## Pseudomonas aeruginosa PA14_69330 (Small-conductance mechanosensitive channel)

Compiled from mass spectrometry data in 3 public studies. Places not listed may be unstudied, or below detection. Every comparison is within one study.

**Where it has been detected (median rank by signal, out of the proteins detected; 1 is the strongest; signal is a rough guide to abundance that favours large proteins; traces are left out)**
- cultured cells [rank 2200 of 3500 (2 studies, 1700 to 2600)]

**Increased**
- 24 h carbon starvation (after nitrogen starvation) vs 48 h nitrogen starvation — Pseudomonas aeruginosa UCBPP-PA14 cells in MOPS minimal medium — 1.6x (n=4)

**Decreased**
- 3 h vs 1 h of growth — Pseudomonas aeruginosa PA14 liquid cultures — 1.7x (n=4)